== gpx1 Glutathione peroxidase in Xenopus tropicalis ==

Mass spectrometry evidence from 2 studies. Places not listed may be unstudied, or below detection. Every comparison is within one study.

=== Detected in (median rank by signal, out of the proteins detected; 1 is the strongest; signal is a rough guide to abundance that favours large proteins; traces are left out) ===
toe tip — rank 490 of 2300 (1 study)
back skin — rank 800 of 2100 (1 study)
toe tip with claw — rank 830 of 2100 (1 study)
embryo — rank 860 of 1900 (1 study)